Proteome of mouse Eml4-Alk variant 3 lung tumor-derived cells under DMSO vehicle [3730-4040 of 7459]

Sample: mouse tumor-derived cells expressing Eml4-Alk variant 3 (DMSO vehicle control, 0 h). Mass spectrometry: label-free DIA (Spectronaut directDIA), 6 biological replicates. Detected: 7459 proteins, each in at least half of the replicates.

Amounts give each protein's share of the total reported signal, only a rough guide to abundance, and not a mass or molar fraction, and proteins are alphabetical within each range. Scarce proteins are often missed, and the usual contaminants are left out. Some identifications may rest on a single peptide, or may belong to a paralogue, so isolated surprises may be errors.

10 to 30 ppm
Protein AAR2 homolog (Aar2) [Q9D2V5]
Alanine--tRNA ligase, mitochondrial (Aars2) [Q14CH7]
ATP-dependent translocase ABCB1 (Abcb1a) [P21447]
sn-1-specific diacylglycerol lipase ABHD11 (Abhd11) [Q8K4F5]
Protein Abitram (Abitram) [Q80ZQ9]
Isobutyryl-CoA dehydrogenase, mitochondrial (Acad8) [Q9D7B6]
Acylphosphatase-2 (Acyp2) [P56375]
Beta-adducin (Add2) [Q9QYB8]
A-kinase anchor protein 9 (Akap9) [Q70FJ1]
RNA demethylase ALKBH5 (Alkbh5) [Q3TSG4]
Ankyrin repeat domain 50 (Ankrd50) [F7BE84]
Anoctamin-10 (Ano10) [Q8BH79]
AP-4 complex subunit mu-1 (Ap4m1) [Q9JKC7]
DNA dC->dU-editing enzyme APOBEC-3 (Apobec3) [Q99J72]
Aquaporin-8 (Aqp8) [A0A0X1KG59]
Arf-GAP with SH3 domain, ANK repeat and PH domain-containing protein 1 (Asap1) [Q9QWY8]
ATPase family AAA domain-containing protein 2 (Atad2) [G3X963]
Activating transcription factor 7-interacting protein 1 (Atf7ip) [Q7TT18]
Ubiquitin-like protein ATG12 (Atg12) [Q9CQY1]
Autophagy-related protein 16-1 (Atg16l1) [Q8C0J2]
ATP synthase peripheral stalk subunit F6, mitochondrial (Atp5pf) [P97450]
N-acetyllactosaminide beta-1,3-N-acetylglucosaminyltransferase 3 (B3gnt3) [Q5JCS9]
2-oxoisovalerate dehydrogenase subunit beta, mitochondrial (Bckdhb) [Q6P3A8]
BH3-interacting domain death agonist (Bid) [P70444]
Polycomb complex protein BMI-1 (Bmi1) [P25916]
BMS1 homolog, ribosome assembly protein (Yeast) (Bms1) [Q6PGF5]
BRCA1-associated protein (Brap) [Q99MP8]
B-TFIID TATA-box-binding protein-associated factor 1 (Btaf1) [E9QAE3]
Probetacellulin (Btc) [Q05928]
Caspase-7 (Casp7) [P97864]
Coiled-coil domain-containing protein 43 (Ccdc43) [Q9CR29]
Coiled-coil domain-containing protein 86 (Ccdc86) [Q9JJ89]
Leukocyte surface antigen CD47 (Cd47) [Q61735]
Cell division cycle protein 20 homolog (Cdc20) [Q9JJ66]
Borealin (Cdca8) [Q8BHX3]
CDKN2A-interacting protein (Cdkn2aip) [Q8BI72]
Cyclin-dependent kinase 4 inhibitor C (Cdkn2c) [Q60772]
Phosphatidate cytidylyltransferase 2 (Cds2) [Q99L43]
Ceramide synthase 5 (Cers5) [Q9D6K9]
Choline/ethanolamine kinase (Chkb) [O55229]
Charged multivesicular body protein 1B2 (Chmp1b2) [Q9CQD4]
Charged multivesicular body protein 2b (Chmp2b) [Q8BJF9]
Chondroitin sulfate synthase 1 (Chsy1) [Q6ZQ11]
Cytosolic iron-sulfur assembly component 2A (Ciao2a) [Q9DCL2]
N-acylneuraminate cytidylyltransferase (Cmas) [Q99KK2]
CCR4-NOT transcription complex subunit 10 (Cnot10) [Q8BH15]
Protein canopy homolog 3 (Cnpy3) [Q9DAU1]
Component of oligomeric Golgi complex 3 (Cog3) [E9QL65]
Probable carboxypeptidase X1 (Cpxm1) [Q9Z100]
CST complex subunit CTC1 (Ctc1) [Q5SUQ9]
Pro-cathepsin H (Ctsh) [P49935]
Procathepsin L (Ctsl) [P06797]
Homeobox protein cut-like (Cux1) [H3BK24]
Cytochrome P450 1B1 (Cyp1b1) [Q64429]
DDB1- and CUL4-associated factor 13 (Dcaf13) [Q6PAC3]
mRNA-decapping enzyme 1A (Dcp1a) [Q91YD3]
DEP domain-containing protein 7 (Depdc7) [Q91WS7]
Deoxyribose-phosphate aldolase (Dera) [Q91YP3]
Deoxyhypusine synthase (Dhps) [Q3TXU5]
Dehydrogenase/reductase SDR family member 7 (Dhrs7) [Q9CXR1]
DEAH (Asp-Glu-Ala-His) box polypeptide 37 (Dhx37) [Q6NZL1]
DnaJ homolog subfamily B member 4 (Dnajb4) [Q9D832]
DnaJ homolog subfamily C member 17 (Dnajc17) [Q91WT4]
DnaJ homolog subfamily C member 21 (Dnajc21) [E9Q8D0]
Zinc finger protein ubi-d4 (Dpf2) [Q61103]
Dr1-associated corepressor (Drap1) [Q9D6N5]
Transcription factor E2F4 (E2f4) [Q8R0K9]
Delta(3,5)-Delta(2,4)-dienoyl-CoA isomerase, mitochondrial (Ech1) [O35459]
Early endosome antigen 1 (Eea1) [Q8BL66]
Elongin-A (Eloa) [Q8CB77]
Elongator complex protein 4 (Elp4) [Q9ER73]
Embigin (Emb) [P21995]
Protein 4.1 (Epb41) [P48193]
Mammalian ependymin-related protein 1 (Epdr1) [Q99M71]
ELKS/Rab6-interacting/CAST family member 1 (Erc1) [F8VPM7]
DNA excision repair protein ERCC-6-like (Ercc6l) [Q8BHK9]
ERI1 exoribonuclease 3 (Eri3) [Q8C460]
Exocyst complex component 2 (Exoc2) [Q9D4H1]
Tissue factor (F3) [P20352]
Protein FAM110C (Fam110c) [Q8VE94]
Glycosaminoglycan xylosylkinase (Fam20b) [Q8VCS3]
Protein FAM32A (Fam32a) [Q9CR80]
Protein FAM3A (Fam3a) [Q9D8T0]
Protein FAM3C (Fam3c) [Q91VU0]
F-BAR domain only protein 2 (Fcho2) [Q3UQN2]
Forkhead box protein P4 (Foxp4) [Q9DBY0]
FERM domain-containing protein 8 (Frmd8) [Q3UFK8]
FRY-like transcription coactivator (Fryl) [F8VQ05]
Cyclin-G-associated kinase (Gak) [Q99KY4]
GTP cyclohydrolase 1 feedback regulatory protein (Gchfr) [P99025]
FAD-linked sulfhydryl oxidase ALR (Gfer) [P56213]
DNA replication complex GINS protein PSF1 (Gins1) [Q9CZ15]
DNA replication complex GINS protein PSF3 (Gins3) [Q9CY94]
Glycosyltransferase 8 domain-containing protein 1 (Glt8d1) [Q6NSU3]
Cytochrome c oxidase assembly protein COX16 homolog, mitochondrial (Gm20498) [E9PVN6]
GMP reductase 2 (Gmpr2) [Q99L27]
Glucosamine-6-phosphate deaminase 2 (Gnpda2) [Q9CRC9]
Golgi integral membrane protein 4 (Golim4) [D3YVW2]
General transcription factor IIE subunit 1 (Gtf2e1) [Q9D0D5]
Glycogen [starch] synthase, muscle (Gys1) [Q9Z1E4]
Very-long-chain (3R)-3-hydroxyacyl-CoA dehydratase 2 (Hacd2) [Q9D3B1]
HBS1-like protein (Hbs1l) [Q69ZS7]
5'-deoxynucleotidase HDDC2 (Hddc2) [Q3SXD3]
Haloacid dehalogenase-like hydrolase domain-containing protein 3 (Hdhd3) [Q9CYW4]
HEAT repeat-containing protein 5B (Heatr5b) [Q8C547]
HIRA-interacting protein 3 (Hirip3) [Q8BLH7]
High mobility group protein 20A (Hmg20a) [Q9DC33]
Protein Hook homolog 3 (Hook3) [Q8BUK6]
Histone PARylation factor 1 (Hpf1) [Q8CFE2]
Putative hydroxypyruvate isomerase (Hyi) [Q8R1F5]
Interferon-induced 35 kDa protein homolog (Ifi35) [Q9D8C4]
GTP-binding protein (Ifi47) [Q61635]
Interferon-induced transmembrane protein 3 (Ifitm3) [Q9CQW9]
Interleukin-4 receptor subunit alpha (Il4r) [P16382]
Protein IMPACT (Impact) [O55091]
Integrator complex subunit 7 (Ints7) [A0A0R4J0E4]
Probable E3 ubiquitin-protein ligase IRF2BPL (Irf2bpl) [Q8K3X4]
Iron-sulfur cluster assembly 2 homolog, mitochondrial (Isca2) [Q9DCB8]
Pre-mRNA-splicing factor ISY1 homolog (Isy1) [Q69ZQ2]
Integral membrane protein 2B (Itm2b) [O89051]
Protein ITPRID2 (Itprid2) [Q922B9]
Tyrosine-protein kinase (Jak1) [B1ASP2]
Histone acetyltransferase KAT7 (Kat7) [Q5SVQ0]
Kinesin-like protein KIF18A (Kif18a) [Q91WD7]
Kinesin light chain (Klc2) [D3YXZ3]
Kelch domain-containing protein 4 (Klhdc4) [Q921I2]
Kelch-like protein 42 (Klhl42) [Q8BFQ9]
Lysine-rich nucleolar protein 1 (Knop1) [Q9Z2Q2]
LanC-like protein 2 (Lancl2) [Q9JJK2]
Legumain (Lgmn) [O89017]
Leucine-rich repeat-containing protein 1 (Lrrc1) [Q80VQ1]
Volume-regulated anion channel subunit LRRC8A (Lrrc8a) [Q80WG5]
LYR motif-containing protein 4 (Lyrm4) [Q8K215]
Transcription factor MafF (Maff) [O54791]
Serine/threonine-protein kinase MARK2 (Mark2) [Q05512]
Methionine--tRNA ligase, mitochondrial (Mars2) [Q499X9]
Multiple ankyrin repeats single KH domain-binding protein 3 (Maskbp3) [F6RUI8]
Mediator of RNA polymerase II transcription subunit 11 (Med11) [Q9D8C6]
Mediator of RNA polymerase II transcription subunit 23 (Med23) [Q80YQ2]
Mediator of RNA polymerase II transcription subunit 31 (Med31) [Q9CXU1]
Protein N-lysine methyltransferase METTL21A (Mettl21A) [Q9CQL0]
RNA-binding protein MEX3D (Mex3d) [D3YTR3]
Microfibrillar-associated protein 1A (Mfap1a/Mfap1b) [C0HKD8]
Melanoma inhibitory activity protein 2 (Mia2) [Q91ZV0]
Migration and invasion enhancer 1 (Mien1) [Q9CQ86]
Misshapen-like kinase 1 (Mink1) [Q9JM52]
MOB kinase activator 2 (Mob2) [Q8VI63]
Large ribosomal subunit protein bL34m (Mrpl34) [Q99N91]
39S ribosomal protein L43, mitochondrial (Mrpl43) [Q5RL20]
Large ribosomal subunit protein mL63 (Mrpl57) [Q9CQF8]
Myocardin-related transcription factor B (Mrtfb) [P59759]
NADH-ubiquinone oxidoreductase chain 1 (Mtnd1) [P03888]
NADH-ubiquinone oxidoreductase chain 4 (Mtnd4) [P03911]
Poly(A) RNA polymerase, mitochondrial (Mtpap) [Q9D0D3]
Mitotic-spindle organizing protein 2 (Mzt2) [Q9CQ25]
NEDD4-binding protein 2 (N4bp2) [F8VQG7]
Condensin-2 complex subunit G2 (Ncapg2) [Q6DFV1]
NADH dehydrogenase [ubiquinone] 1 alpha subcomplex subunit 7 (Ndufa7) [Q9Z1P6]
NADH dehydrogenase [ubiquinone] 1 alpha subcomplex assembly factor 3 (Ndufaf3) [Q9JKL4]
Adaptin ear-binding coat-associated protein 1 (Necap1) [Q9CR95]
Nuclear transcription factor Y subunit beta (Nfyb) [P63139]
Nidogen-1 (Nid1) [P10493]
NF-kappa-B-repressing factor (Nkrf) [Q8BY02]
Nucleolar protein 12 (Nol12) [Q8BG17]
Polynucleotide 5'-hydroxyl-kinase NOL9 (Nol9) [Q3TZX8]
Death domain-containing membrane protein NRADD (Nradd) [Q8CJ26]
Diphosphoinositol polyphosphate phosphohydrolase 1 (Nudt3) [Q9JI46]
Kinetochore protein Nuf2 (Nuf2) [Q99P69]
Nucleoporin p58/p45 (Nup58) [Q8R332]
Oxysterol-binding protein-related protein 2 (Osbpl2) [Q8BX94]
PALM2-AKAP2 fusion protein (Pakap) [O54931]
Peptidyl-glycine alpha-amidating monooxygenase (Pam) [P97467]
Presenilin-associated rhomboid-like protein, mitochondrial (Parl) [Q5XJY4]
Protein mono-ADP-ribosyltransferase PARP12 (Parp12) [Q8BZ20]
Prenylcysteine oxidase 1-like (Pcyox1l) [Q8C7K6]
Ethanolamine-phosphate cytidylyltransferase (Pcyt2) [Q922E4]
[Pyruvate dehydrogenase (acetyl-transferring)] kinase isozyme 1, mitochondrial (Pdk1) [Q8BFP9]
PDZ and LIM domain protein 4 (Pdlim4) [P70271]
Peroxisomal biogenesis factor 19 (Pex19) [Q8VCI5]
PHD finger protein 23 (Phf23) [Q8BSN5]
Pleckstrin homology-like domain family A member 3 (Phlda3) [Q9WV95]
Phosphatidylinositol 4,5-bisphosphate 3-kinase catalytic subunit alpha isoform (Pik3ca) [P42337]
Protein PIMREG (Pimreg) [Q8BFY7]
Platelet-activating factor acetylhydrolase (Pla2g7) [Q60963]
Putative phospholipase B-like 2 (Plbd2) [Q3TCN2]
5'-3' exonuclease PLD3 (Pld3) [O35405]
Procollagen-lysine 5-dioxygenase (Plod2) [E9Q718]
Polyamine-modulated factor 1 (Pmf1) [Q9CPV5]
GDP-fucose protein O-fucosyltransferase 1 (Pofut1) [Q91ZW2]
DNA-directed RNA polymerase I subunit RPA1 (Polr1a) [O35134]
DNA-directed RNA polymerase I subunit RPA2 (Polr1b) [P70700]
DNA-directed RNA polymerase II subunit RPB4 (Polr2d) [Q9D7M8]
Periostin (Postn) [Q62009]
Suppressor of SWI4 1 homolog (Ppan) [Q91YU8]
Peptidyl-prolyl cis-trans isomerase F, mitochondrial (Ppif) [Q99KR7]
Serine/threonine-protein phosphatase 6 regulatory subunit 3 (Ppp6r3) [Q922D4]
Protein PRRC2B (Prrc2b) [F8WHT3]
Protein-tyrosine kinase 2-beta (Ptk2b) [Q9QVP9]
Phosphatidylglycerophosphatase and protein-tyrosine phosphatase 1 (Ptpmt1) [Q66GT5]
Receptor-type tyrosine-protein phosphatase epsilon (Ptpre) [P49446]
Receptor-type tyrosine-protein phosphatase gamma (Ptprg) [Q05909]
Periodic tryptophan protein 2 homolog (Pwp2) [Q8BU03]
Splicing factor C9orf78 homolog (Q3TQI7)
Ashwin (Q922M7)
Ras-related protein Rab-12 (Rab12) [P35283]
Ras-related protein Rab-23 (Rab23) [P35288]
Ras-related C3 botulinum toxin substrate 3 (Rac3) [P60764]
E3 ubiquitin-protein ligase RAD18 (Rad18) [Q9QXK2]
Ral GTPase-activating protein subunit alpha-2 (Ralgapa2) [A3KGS3]
Transcription factor RelB (Relb) [Q04863]
Reticulophagy regulator 3 (Retreg3) [Q9CQV4]
2-iminobutanoate/2-iminopropanoate deaminase (Rida) [P52760]
Serine/threonine-protein kinase RIO1 (Riok1) [Q922Q2]
Regulator of MON1-CCZ1 complex (Rmc1) [Q8VC42]
Rho-associated protein kinase 1 (Rock1) [P70335]
Ribosomal protein S6 kinase beta-1 (Rps6kb1) [Q8BSK8]
Ribosomal RNA-processing protein 8 (Rrp8) [Q9DB85]
RUN and FYVE domain-containing protein 1 (Rufy1) [Q8BIJ7]
RWD domain-containing protein 1 (Rwdd1) [Q9CQK7]
Protein sel-1 homolog 1 (Sel1l) [Q9Z2G6]
Thioredoxin reductase-like selenoprotein T (Selenot) [P62342]
Semaphorin-3A (Sema3a) [O08665]
Plasminogen activator inhibitor 2, macrophage (Serpinb2) [P12388]
SAGA-associated factor 29 (Sgf29) [Q9DA08]
Paired amphipathic helix protein Sin3a (Sin3a) [Q60520]
Signal-induced proliferation-associated 1-like protein 3 (Sipa1l3) [G3X9J0]
NAD-dependent protein deacetylase sirtuin-2 (Sirt2) [Q8VDQ8]
Long-chain fatty acid transport protein 4 (Slc27a4) [Q91VE0]
Cystine/glutamate transporter (Slc7a11) [Q9WTR6]
SRA stem-loop-interacting RNA-binding protein, mitochondrial (Slirp) [Q9D8T7]
Pre-mRNA-splicing factor SLU7 (Slu7) [Q8BHJ9]
Mothers against decapentaplegic homolog 1 (Smad1) [P70340]
Mothers against decapentaplegic homolog 3 (Smad3) [Q8BUN5]
Mothers against decapentaplegic homolog 4 (Smad4) [P97471]
Small acidic protein (Smap) [Q9R0P4]
SWI/SNF complex subunit SMARCC2 (Smarcc2) [Q6PDG5]
SWI/SNF-related matrix-associated actin-dependent regulator of chromatin subfamily D member 2 (Smarcd2) [Q99JR8]
Smoothelin (Smtn) [Q921U8]
Synaptosomal-associated protein 23 (Snap23) [O09044]
Vacuolar-sorting protein SNF8 (Snf8) [Q9CZ28]
Alpha-1-syntrophin (Snta1) [Q61234]
Maspardin (Spg21) [Q9CQC8]
28S rRNA (uridine-N(3))-methyltransferase (Spout1) [Q3UHX9]
Snf2-related CREBBP activator protein (Srcap) [A0A087WNL7]
SLIT-ROBO Rho GTPase-activating protein 2 (Srgap2) [Q91Z67]
Signal recognition particle 54 kDa protein (Srp54c) [E9PXC0]
Sulfiredoxin-1 (Srxn1) [Q9D975]
AMSH-like protease (Stambpl1) [Q76N33]
Stimulator of interferon genes protein (Sting1) [Q3TBT3]
Syntaxin-4 (Stx4) [P70452]
SURP and G-patch domain-containing protein 1 (Sugp1) [Q8CH02]
Inactive C-alpha-formylglycine-generating enzyme 2 (Sumf2) [Q8BPG6]
ATP-dependent RNA helicase SUPV3L1, mitochondrial (Supv3l1) [Q80YD1]
Surfeit locus protein 1 (Surf1) [P09925]
Polycomb protein Suz12 (Suz12) [Q80U70]
DNA repair protein SWI5 homolog (Swi5) [A0A0A0MQ99]
Symplekin (Sympk) [Q80X82]
Synaptojanin-1 (Synj1) [Q8CHC4]
Synaptophysin-like protein 1 (Sypl1) [O09117]
Protein TANC1 (Tanc1) [Q0VGY8]
TatD DNase domain-containing 2 (Tatdn2) [B7ZNL9]
TBC1 domain family member 10A (Tbc1d10a) [P58802]
TBC1 domain family member 13 (Tbc1d13) [Q8R3D1]
TBC1 domain family member 17 (Tbc1d17) [Q8BYH7]
TBC1 domain family member 23 (Tbc1d23) [Q8K0F1]
TBC1 domain family member 25 (Tbc1d25) [A1A5B6]
TBC1 domain family member 8B (Tbc1d8b) [A3KGB4]
THAP domain-containing protein 11 (Thap11) [Q9JJD0]
Protein THEM6 (Them6) [Q80ZW2]
Mitochondrial import inner membrane translocase subunit Tim10 (Timm10) [P62073]
Transmembrane 9 superfamily member 2 (Tm9sf2) [P58021]
Transmembrane protein 106B (Tmem106b) [Q80X71]
Transmembrane protein 115 (Tmem115) [Q9WUH1]
Transmembrane protein 163 (Tmem163) [Q8C996]
Transmembrane protein 50A (Tmem50a) [Q9CXL1]
Thioredoxin-related transmembrane protein 4 (Tmx4) [Q8C0L0]
Tumor necrosis factor alpha-induced protein 2 (Tnfaip2) [Q61333]
DNA topoisomerase 3-beta-1 (Top3b) [Q9Z321]
DNA topoisomerase 2-binding protein 1 (Topbp1) [Q6ZQF0]
Protein-tyrosine sulfotransferase 2 (Tpst2) [O88856]
Elongation factor Ts, mitochondrial (Tsfm) [Q9CZR8]
Tetratricopeptide repeat protein 9C (Ttc9c) [Q810A3]
Gamma-tubulin complex component 3 (Tubgcp3) [P58854]
Golgi apparatus membrane protein TVP23 homolog B (Tvp23b) [Q9D8T4]
Thioredoxin reductase 2, mitochondrial (Txnrd2) [Q9JLT4]
Ubiquitin-associated protein 1 (Ubap1) [Q8BH48]
Ubiquitin-conjugating enzyme E2 B (Ube2b) [P63147]
Ubiquitin-conjugating enzyme E2 J1 (Ube2j1) [F6SPK0]
E3 ubiquitin-protein ligase UBR5 (Ubr5) [A0A2I3BQS6]
Putative E3 ubiquitin-protein ligase UBR7 (Ubr7) [Q8BU04]
URB2 ribosome biogenesis 2 homolog (S. cerevisiae) (Urb2) [E9Q7L1]
Unconventional prefoldin RPB5 interactor (Uri1) [Q3TLD5]
Vesicle transport protein USE1 (Use1) [Q9CQ56]
Ubiquitin carboxyl-terminal hydrolase 46 (Usp46) [P62069]
U3 small nucleolar RNA-associated protein 15 homolog (Utp15) [Q8C7V3]
Valine--tRNA ligase, mitochondrial (Vars2) [Q3U2A8]
Vascular cell adhesion protein 1 (Vcam1) [P29533]
Vacuolar ATPase assembly integral membrane protein Vma21 (Vma21) [Q78T54]
Vacuole membrane protein 1 (Vmp1) [Q99KU0]
Vacuolar protein sorting-associated protein 16 homolog (Vps16) [G3X8X7]
Vacuolar protein-sorting-associated protein 36 (Vps36) [Q91XD6]
Vacuolar protein sorting-associated protein 37B (Vps37b) [Q8R0J7]
Vacuolar protein sorting-associated protein 51 homolog (Vps51) [Q3UVL4]
WD repeat and HMG-box DNA-binding protein 1 (Wdhd1) [P59328]
WD repeat-containing protein 11 (Wdr11) [Q8K1X1]
Xaa-Pro aminopeptidase 3 (Xpnpep3) [B7ZMP1]
Zinc finger CCCH domain-containing protein 14 (Zc3h14) [Q8BJ05]
Zinc finger CCHC domain-containing protein 10 (Zcchc10) [Q9CX48]
Palmitoyltransferase ZDHHC20 (Zdhhc20) [Q5Y5T1]
Zinc finger MIZ domain-containing protein 1 (Zmiz1) [Q6P1E1]
Zinc-regulated GTPase metalloprotein activator 1 (Zng1) [Q8VEH6]